## Homo sapiens TMEM205 (Transmembrane protein 205) (entries 1 to 288 of 865)

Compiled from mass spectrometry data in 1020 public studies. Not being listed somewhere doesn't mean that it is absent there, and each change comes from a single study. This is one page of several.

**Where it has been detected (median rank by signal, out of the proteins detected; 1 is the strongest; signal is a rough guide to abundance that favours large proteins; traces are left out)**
* OVSAHO cells [rank 230 of 5000 (1 study)]
* PEO1 cells [rank 290 of 6300 (1 study)]
* prostate tumor orthograft (Homo sapiens with Mus musculus) [rank 240 of 3000 (1 study)]
* bile duct [rank 310 of 4600 (1 study)]
* primary hepatocytes [rank 370 of 4900 (3 studies, 360 to 570)]
* adrenal gland [rank 420 of 6300 (3 studies, 280 to 2300)]
* Merkel cell carcinoma xenograft tumor (Homo sapiens with Mus musculus) [rank 590 of 11000 (1 study)]
* prostate cancer organoids [rank 510 of 7100 (1 study)]
* exocrine pancreas [rank 480 of 5800 (2 studies, 380 to 590)]
* patient-derived tumoroids [rank 530 of 6600 (1 study)]
* hepatocyte spheroids [rank 370 of 3200 (3 studies, 150 to 800)]
* NCI-H2030 cells [rank 520 of 5600 (2 studies, 380 to 670)]
* HEK293T cells (Homo sapiens with Severe acute respiratory syndrome coronavirus 2) [rank 520 of 5200 (1 study)]
* sperm [rank 490 of 4500 (6 studies, 130 to 1500)]
* differentiated neural progenitor cells [rank 570 of 5900 (1 study)]
* vertebra bone marrow [rank 580 of 5400 (1 study)]
* A549-ACE2 cells (Homo sapiens with Severe acute respiratory syndrome-related coronavirus) [rank 600 of 5700 (1 study)]
* 2-cell embryo [rank 620 of 6100 (1 study)]
* hepatocytes [rank 500 of 3500 (7 studies, 320 to 990)]
* endometrium [rank 530 of 4000 (1 study)]
* BE(2)-C cells [rank 750 of 7400 (1 study)]
* interventricular septum [rank 640 of 5400 (1 study)]
* MKN45 cells [rank 430 of 2400 (1 study)]
* type 2 skeletal muscle fibers [rank 390 of 1900 (1 study)]
* skin tumor [rank 720 of 6500 (1 study)]
* OV231 cells [rank 760 of 7200 (1 study)]
* induced hepatocytes [rank 710 of 5900 (1 study)]
* anterior lens capsule [rank 680 of 5500 (1 study)]
* 22Rv1 cells [rank 670 of 5200 (7 studies, 300 to 2600)]
* liver metastasis [rank 780 of 7000 (1 study)]
* bone marrow [rank 590 of 3800 (2 studies, 380 to 810)]
* germinal vesicle oocytes [rank 760 of 6000 (1 study)]
* liver [rank 680 of 4700 (20 studies, middle half 460 to 920)]
* CaOV3 cells [rank 710 of 5000 (1 study)]
* intestinal organoid monolayers (Homo sapiens with microbial community) [rank 850 of 6300 (1 study)]
* jejunal enterocytes [rank 840 of 6200 (1 study)]
* LGG275 astrocytoma cells [rank 800 of 5300 (1 study)]
* lung airway cells [rank 420 of 1500 (1 study)]
* duodenum [rank 390 of 1200 (1 study)]
* pelvis bone marrow [rank 840 of 5500 (1 study)]
* peripheral blood leukocytes [rank 730 of 4100 (1 study)]
* QH cells [rank 680 of 3500 (1 study)]
* amniotic fluid cells [rank 610 of 2700 (1 study)]
* pelvis [rank 870 of 5400 (1 study)]
* monocyte-derived macrophages [rank 900 of 5700 (7 studies, 520 to 2600)]
* cultured cancer cells [rank 1100 of 8300 (1 study)]
* dentate gyrus [rank 840 of 4900 (1 study)]
* type 1 skeletal muscle fibers [rank 530 of 1900 (1 study)]
* BEAS-2B cells [rank 620 of 2500 (1 study)]
* leukemic stem/progenitor cells [rank 1100 of 7800 (1 study)]
* BT40 cells [rank 860 of 4600 (1 study)]
* macrophages [rank 760 of 3600 (2 studies, 580 to 940)]
* right atrial appendage [rank 800 of 3900 (1 study)]
* NCI-H660 cells [rank 1200 of 9500 (1 study)]
* HMy2.C1R cells [rank 1100 of 7700 (1 study)]
* mobilized peripheral blood CD34+ cells [rank 1200 of 8300 (1 study)]
* HCC1937 cells [rank 840 of 4100 (1 study)]
* TT cells [rank 1200 of 8100 (1 study)]
* NCI-H292 cells [rank 1000 of 6000 (1 study)]
* MCF7-TR cells [rank 480 of 1300 (1 study)]
* SK-N-BE(2) cells [rank 1100 of 6600 (2 studies, 620 to 1600)]
* pancreas [rank 810 of 3600 (6 studies, 500 to 3900)]
* Ishikawa cells [rank 860 of 3900 (1 study)]
* pancreatic cancer cells [rank 1100 of 6300 (3 studies, 870 to 3000)]
* 3D bone model [rank 800 of 3300 (1 study)]
* olfactory bulb [rank 800 of 3300 (1 study)]
* AML blasts [rank 1100 of 5800 (2 studies, 520 to 1600)]
* MCF-7 cells [rank 910 of 4200 (32 studies, middle half 440 to 1500)]
* liver spheroids [rank 1100 of 5900 (1 study)]
* patient-derived glioblastoma cells [rank 900 of 4100 (1 study)]
* tonsil [rank 1000 of 5000 (1 study)]
* CuFi-5 cells [rank 860 of 3700 (1 study)]
* LNCaP cells [rank 1000 of 5000 (8 studies, middle half 770 to 1400)]
* monocytes (Homo sapiens with Zika virus) [rank 760 of 2800 (1 study)]
* AsPC-1 cells [rank 1200 of 6700 (1 study)]
* iPSC-derived cardiomyocyte differentiation culture [rank 960 of 4400 (1 study)]
* enteroids [rank 1200 of 6300 (1 study)]
* NCI-H1975 cells [rank 1100 of 5500 (2 studies, 840 to 1300)]
* olfactory mucosa [rank 860 of 3300 (1 study)]
* skull bone marrow [rank 990 of 4300 (1 study)]
* ABC-1 cells [rank 870 of 3300 (1 study)]
* brainstem [rank 950 of 4000 (1 study)]
* NBL-S cells [rank 960 of 3900 (1 study)]
* SCC-25 cells [rank 880 of 3300 (1 study)]
* H1688 cells [rank 720 of 2200 (1 study)]
* occipital cortex [rank 960 of 3800 (1 study)]
* AMO-1 cells [rank 1100 of 5300 (1 study)]
* high-grade glioma [rank 1100 of 4600 (1 study)]
* intermediate monocytes [rank 1000 of 4100 (1 study)]
* prostate cancer cells [rank 1400 of 8400 (2 studies, 1200 to 1700)]
* KYSE-270 cells [rank 1500 of 8300 (1 study)]
* urinary bladder [rank 1100 of 4600 (1 study)]
* mature scar [rank 610 of 1400 (1 study)]
* PSN1 cells [rank 1500 of 8900 (1 study)]
* substantia nigra [rank 1100 of 4800 (3 studies, 490 to 1700)]
* U-87 MG cells [rank 1200 of 5200 (4 studies, 800 to 2000)]
* thyroid gland [rank 1100 of 4100 (2 studies, 730 to 1400)]
* Panc 10.05 cells [rank 1200 of 5500 (1 study)]
* neutrophils [rank 940 of 3200 (3 studies, 770 to 1400)]
* brain organoids (Homo sapiens with Oropouche virus) [rank 1200 of 5200 (1 study)]
* OMM2.3 cells [rank 970 of 3300 (1 study)]
* AML cells [rank 1300 of 5800 (4 studies, 390 to 3700)]
* OVCAR-3 cells [rank 1600 of 8700 (2 studies, 920 to 2300)]
* limbal epithelial stem cells [rank 1100 of 4100 (1 study)]
* breast tumor [rank 1100 of 3900 (6 studies, 460 to 3200)]
* BT12 cells [rank 830 of 2400 (1 study)]
* HGEK-16 gingival keratinocytes (Homo sapiens with Aggregatibacter aphrophilus) [rank 990 of 3300 (1 study)]
* liver endothelial cells [rank 1600 of 8400 (1 study)]
* jejunal mucosa [rank 1400 of 6400 (1 study)]
* H441 cells [rank 1500 of 7700 (2 studies, 1400 to 1700)]
* ovarian tumor [rank 1500 of 7300 (3 studies, 1000 to 1700)]
* cultured adipocytes [rank 1300 of 6000 (1 study)]
* iPSC-derived midbrain dopaminergic neurons [rank 1400 of 6800 (2 studies, 1400 to 1500)]
* stratum corneum [rank 1000 of 3500 (1 study)]
* OV81.2 cells [rank 1500 of 7200 (1 study)]
* perirhinal cortex [rank 1200 of 4900 (1 study)]
* pancreatic ductal adenocarcinoma xenograft (Homo sapiens with Mus musculus) [rank 930 of 2800 (1 study)]
* epiretinal membrane [rank 600 of 1200 (1 study)]
* PC-3 cells [rank 1300 of 5800 (10 studies, middle half 840 to 1700)]
* kidney organoids [rank 1100 of 3800 (2 studies, 870 to 1300)]
* jejunal enteroids [rank 1500 of 6700 (1 study)]
* blood outgrowth endothelial cells [rank 1600 of 8300 (1 study)]
* HGEK-16 gingival keratinocytes (Homo sapiens with Aggregatibacter actinomycetemcomitans) [rank 1000 of 3300 (1 study)]
* skin organoid epidermis [rank 1500 of 7100 (1 study)]
* T-ALL cells [rank 830 of 2100 (1 study)]
* heart [rank 1100 of 3500 (4 studies, 700 to 1500)]
* heart left ventricle [rank 1200 of 4300 (4 studies, 1100 to 3100)]
* colorectal adenoma [rank 1300 of 5200 (2 studies, 1100 to 1500)]
* NUGC-4 cells [rank 890 of 2300 (1 study)]
* Caki-2 cells [rank 1100 of 3300 (1 study)]
* prostate tumor xenograft [rank 710 of 1500 (1 study)]
* ML-2 cells [rank 1400 of 5800 (1 study)]
* bladder cancer cell lines [rank 1300 of 4900 (1 study)]
* LPS141 cells [rank 1500 of 6600 (1 study)]
* MV4-11 cells [rank 1500 of 6300 (6 studies, 540 to 2300)]
* glioblastoma primary cells [rank 1100 of 3200 (1 study)]
* HGEK-16 gingival keratinocytes [rank 1000 of 3100 (1 study)]
* EBC-1 cells [rank 1600 of 7100 (1 study)]
* SupT1 cells [rank 900 of 2300 (1 study)]
* MDA-MB-415 cells [rank 1200 of 4000 (1 study)]
* lung alveoli [rank 780 of 1700 (1 study)]
* glioblastoma [rank 1500 of 6400 (3 studies, 630 to 2400)]
* A549 cells [rank 1500 of 6400 (25 studies, middle half 1100 to 3200)]
* adrenal medulla [rank 940 of 2400 (1 study)]
* brain endothelial cells [rank 1800 of 8500 (1 study)]
* mature monocyte-derived dendritic cells [rank 1200 of 3800 (1 study)]
* kidney endothelial cells [rank 1800 of 8500 (1 study)]
* A431 cells [rank 1500 of 6200 (2 studies, 1200 to 1900)]
* CA1 region of hippocampus [rank 1400 of 5300 (1 study)]
* LX-2 cells [rank 1700 of 7300 (2 studies, 1400 to 2000)]
* lung adenocarcinoma cells [rank 1700 of 7100 (2 studies, 1100 to 2200)]
* ovary [rank 1200 of 3600 (2 studies, 910 to 1400)]
* Huh7 xenograft tumor (Homo sapiens with Mus musculus) [rank 1300 of 4400 (1 study)]
* monocyte-derived mature dendritic cells (Homo sapiens with Human alphaherpesvirus 2) [rank 1200 of 3900 (1 study)]
* granulosa cells [rank 1300 of 4000 (4 studies, 1200 to 3100)]
* subcutaneous adipose tissue [rank 1200 of 3900 (2 studies, 1000 to 1500)]
* aortic valve [rank 1200 of 3800 (1 study)]
* peripheral blood leukemia cells [rank 1500 of 5600 (3 studies, 1400 to 1700)]
* lung endothelial cells [rank 1900 of 8500 (1 study)]
* monocyte-derived mature dendritic cells [rank 1300 of 3900 (1 study)]
* blastocyst [rank 1500 of 5800 (1 study)]
* soleus muscle [rank 1400 of 4700 (2 studies, 1200 to 1600)]
* right ventricle myocardium [rank 1000 of 2600 (1 study)]
* CD8+ CAR-T cells [rank 1600 of 6400 (1 study)]
* iPSC-derived midbrain progenitor cells [rank 1700 of 6700 (1 study)]
* mature monocyte-derived dendritic cells (Homo sapiens with human herpesvirus 2) [rank 1300 of 3800 (1 study)]
* colorectal cancer organoids [rank 1600 of 6200 (3 studies, 1100 to 2900)]
* hippocampus [rank 1400 of 4700 (2 studies, 1400 to 1500)]
* oral squamous cell carcinoma [rank 1400 of 4600 (1 study)]
* MO3.13 cells [rank 1000 of 2400 (2 studies, 600 to 1400)]
* HEK293 Flp-In cells [rank 1900 of 8400 (1 study)]
* HepAD38 cells [rank 1400 of 4400 (1 study)]
* HepaRG cells [rank 970 of 2200 (3 studies, 770 to 1100)]
* HGEK-16 gingival keratinocytes (Homo sapiens with Aggregatibacter aphrophilus with Aggregatibacter actinomycetemcomitans) [rank 1200 of 3300 (1 study)]
* cardiac endothelial cells [rank 1900 of 8400 (1 study)]
* A549 cells (Homo sapiens with Influenza A virus) [rank 1700 of 7100 (4 studies, 1200 to 2300)]
* skeletal muscle fibers [rank 940 of 2100 (6 studies, 540 to 1400)]
* COR-L24 cells [rank 1900 of 8500 (1 study)]
* C3A cells [rank 1200 of 3400 (1 study)]
* kidney cortex [rank 1400 of 4600 (2 studies, 1200 to 1600)]
* aortic endothelial cells [rank 1900 of 8600 (1 study)]
* CD4+ CAR-T cells [rank 1500 of 5100 (1 study)]
* pancreatic islets [rank 1400 of 4700 (3 studies, 1000 to 2100)]
* MUTZ-3 cells [rank 1300 of 4200 (1 study)]
* monocyte-derived mature dendritic cells (Homo sapiens with Human alphaherpesvirus 1) [rank 1300 of 3900 (1 study)]
* SK-N-BE(2) cells (Homo sapiens with Human alphaherpesvirus 3) [rank 1600 of 5600 (1 study)]
* colon organoids [rank 1500 of 5400 (2 studies, 1400 to 1700)]
* breast [rank 1500 of 5000 (2 studies, 1400 to 1600)]
* MCF10A cells [rank 1700 of 6300 (7 studies, 930 to 3700)]
* endothelial colony forming cells [rank 1900 of 8300 (1 study)]
* blood [rank 1200 of 3400 (1 study)]
* MOLM-13 cells [rank 1600 of 5800 (3 studies, 1600 to 2200)]
* H1944 cells [rank 1100 of 2700 (1 study)]
* lymph node [rank 960 of 2000 (1 study)]
* temporal lobe [rank 1300 of 3800 (1 study)]
* cerebellum [rank 1300 of 3700 (3 studies, 1100 to 1500)]
* skeletal muscle [rank 1100 of 2400 (13 studies, middle half 710 to 1200)]
* blood neutrophils [rank 1300 of 3900 (8 studies, middle half 860 to 1600)]
* hepatocyte-like cells [rank 1200 of 3300 (1 study)]
* low-density neutrophils [rank 1200 of 3200 (1 study)]
* metastatic pancreatic ductal adenocarcinoma tumor [rank 1800 of 7000 (1 study)]
* MKN cells [rank 1000 of 2200 (1 study)]
* H1299 cells [rank 1900 of 7300 (3 studies, 1800 to 2000)]
* muscle-tendon tissue [rank 1200 of 3000 (1 study)]
* retinal pigment epithelium [rank 1900 of 7100 (1 study)]
* HFE145 cells [rank 1100 of 2400 (1 study)]
* C1R cells [rank 1100 of 2200 (1 study)]
* PC-3 and PC-3M cells [rank 1100 of 2600 (1 study)]
* meibomian gland carcinoma cells [rank 1400 of 3800 (1 study)]
* trophoblast stem cells [rank 1600 of 5200 (2 studies, 1500 to 1800)]
* nasal epithelium ALI culture (Homo sapiens with Severe acute respiratory syndrome coronavirus 2) [rank 1500 of 4300 (1 study)]
* transplanted colon organoids [rank 1500 of 4700 (1 study)]
* monocytes [rank 1200 of 2900 (4 studies, 740 to 2100)]
* trophectoderm-like cells [rank 2100 of 8600 (1 study)]
* iPSC-derived astrocytes [rank 1900 of 6800 (4 studies, 1100 to 2400)]
* U2OS cells [rank 1800 of 6600 (9 studies, middle half 1600 to 2300)]
* IMR-90 cells [rank 2000 of 7500 (1 study)]
* exocrine pancreas parenchyma [rank 1100 of 2500 (1 study)]
* temporal artery [rank 1500 of 4200 (1 study)]
* Flp-In T-REx 293 cells [rank 2100 of 8300 (1 study)]
* craniopharyngioma [rank 1400 of 3600 (1 study)]
* BxPC-3 cells [rank 1300 of 3400 (2 studies)]
* HL-60 cells [rank 1600 of 4600 (4 studies, 740 to 2600)]
* BT-474 cells [rank 2100 of 8000 (2 studies, 770 to 3300)]
* white matter [rank 1400 of 3600 (3 studies, 1100 to 4300)]
* femoral artery [rank 1400 of 3600 (1 study)]
* Calu-3 cells (Homo sapiens with Severe acute respiratory syndrome coronavirus 2) [rank 2000 of 7400 (4 studies, 940 to 3500)]
* lung tumor [rank 1600 of 4700 (5 studies, 890 to 2500)]
* JHOC-5 cells [rank 1900 of 6900 (2 studies, 1500 to 2300)]
* coronary artery endothelial cells [rank 1600 of 4800 (1 study)]
* SW1990 cells [rank 1900 of 7000 (1 study)]
* SK-OV-3 cells [rank 1600 of 4800 (3 studies, 700 to 2000)]
* cultured breast cell line [rank 1900 of 6900 (1 study)]
* colon mucosa [rank 1600 of 4600 (2 studies, 1400 to 1700)]
* MKL-1 cells (Homo sapiens with Merkel cell polyomavirus) [rank 1500 of 3900 (1 study)]
* KURAMOCHI cells [rank 1700 of 5100 (1 study)]
* Huh-7 Lunet cells [rank 1200 of 2700 (1 study)]
* HD-MB03 cells [rank 1600 of 4300 (2 studies, 880 to 2200)]
* nasal epithelium ALI culture [rank 1600 of 4300 (1 study)]
* hepatic progenitor cells [rank 1400 of 3400 (1 study)]
* SK-MEL-2 cells [rank 1900 of 6600 (1 study)]
* iPSC-derived cardiomyocytes [rank 1600 of 4600 (6 studies, 520 to 2200)]
* intracellular in epithelial cells (Pseudomonas aeruginosa with Homo sapiens) [rank 1600 of 4200 (1 study)]
* mature monocyte-derived dendritic cells (Homo sapiens with human herpesvirus 1) [rank 1500 of 3800 (1 study)]
* iPSC-derived dopaminergic neurons [rank 2200 of 8800 (1 study)]
* iPSC-derived endothelial cells [rank 2000 of 6700 (1 study)]
* DKFZ-BT66 cells [rank 1800 of 5700 (1 study)]
* glioblastoma tumor [rank 1400 of 3100 (1 study)]
* peripheral blood AML blasts [rank 1800 of 5500 (1 study)]
* visceral adipose tissue [rank 1200 of 2400 (2 studies, 1100 to 1300)]
* pancreatic tumor epithelium [rank 1400 of 3200 (1 study)]
* pancreatic cancer cell lines [rank 1400 of 3500 (1 study)]
* colorectal tumor [rank 1900 of 6100 (3 studies, 1700 to 3000)]
* Calu-3 cells [rank 2100 of 7400 (2 studies, 870 to 3400)]
* stem cell-derived islets [rank 1700 of 4700 (1 study)]
* skin fibroblasts [rank 1700 of 4500 (5 studies, 1100 to 5300)]
* lung [rank 1400 of 3000 (8 studies, middle half 850 to 2100)]
* MEG-01 cells [rank 2100 of 7300 (2 studies, 1700 to 2600)]
* A549 cells (Homo sapiens with Influenza B virus) [rank 1800 of 5300 (1 study)]
* glioma stem cells [rank 2100 of 7000 (3 studies, 490 to 2600)]
* QBI-293 cells [rank 2100 of 7000 (1 study)]
* SK-MEL-239 cells [rank 1700 of 4700 (1 study)]
* vertebra [rank 1900 of 5700 (1 study)]
* PeTa cells [rank 1500 of 3700 (1 study)]
* bronchial epithelial cells [rank 1700 of 4600 (2 studies, 1200 to 2200)]
* NCI-H23 cells [rank 1900 of 6100 (2 studies, 1900 to 2000)]
* RPMI-8226 cells [rank 2000 of 6200 (2 studies, 880 to 3100)]
* iPSC-derived cortical neurons [rank 1900 of 5500 (2 studies, 1700 to 2000)]
* H4 neuroglioma cells [rank 1500 of 3500 (1 study)]
* myocardium [rank 1400 of 2800 (1 study)]
* iPSC-derived cardiac cells [rank 2100 of 6800 (1 study)]
* neural stem cells [rank 2300 of 8400 (2 studies, 2000 to 2700)]
* podocytes [rank 1300 of 2700 (2 studies, 1200 to 1500)]
* entorhinal cortex [rank 1800 of 4800 (1 study)]
* THP-1 macrophages [rank 1800 of 4800 (7 studies, 1300 to 3200)]
* left ventricle myocardium [rank 1300 of 2700 (2 studies, 800 to 1900)]
* RPTEC/TERT1 cells [rank 1600 of 4000 (1 study)]
* hepatic stellate cells [rank 2000 of 6400 (1 study)]
* adipose tissue mast cells [rank 1400 of 3000 (1 study)]
* placental villi [rank 1500 of 3200 (1 study)]
* RH36 cells [rank 1700 of 4300 (1 study)]
* gastric cancer cell lines [rank 2200 of 7500 (1 study)]
* HEK293A cells [rank 1700 of 4400 (1 study)]
* NLF cells [rank 1500 of 3600 (1 study)]
* myotubes [rank 1600 of 3700 (2 studies, 1400 to 1700)]
* placenta barrier model [rank 2200 of 7000 (1 study)]
* 143B cells [rank 1700 of 4500 (1 study)]
* head and neck squamous cell carcinoma tumor [rank 2500 of 9200 (1 study)]